**Calcium/calmodulin-dependent protein kinase type 1G (CAMK1G) in Homo sapiens**

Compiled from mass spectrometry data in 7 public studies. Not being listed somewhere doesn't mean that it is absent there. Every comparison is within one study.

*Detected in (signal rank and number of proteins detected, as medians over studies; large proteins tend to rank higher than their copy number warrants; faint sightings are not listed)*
  prefrontal cortex: #3600 of 8500 (1 study)
  temporal cortex: #3000 of 5300 (1 study)
  white matter: #3900 of 6900 (1 study)

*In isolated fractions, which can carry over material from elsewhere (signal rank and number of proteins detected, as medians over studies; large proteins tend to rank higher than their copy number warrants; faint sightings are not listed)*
  angular gyrus, sarkosyl-insoluble fraction: #1700 of 7500 (1 study)

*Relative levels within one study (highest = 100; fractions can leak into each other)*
  NALL-1 cells 100, KARPAS-45 cells 89, COG-LL-317 cells 89, TMD5 cells 88, down to BE-13 cells 18

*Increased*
  embryoid body differentiation vs undifferentiated stem cells — embryoid bodies differentiated from human HS980 embryonic stem cells vs human HS980 embryonic stem cells — 1.9× (n=3)

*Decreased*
  adrenocortical tumour vs normal adrenal tissue — adrenal gland tissue from children — 1.7× (n=32)
  early-onset Alzheimer's disease vs age-matched cognitively unimpaired younger controls — post-mortem middle temporal lobe grey matter from human donors — 1.6× (n=11)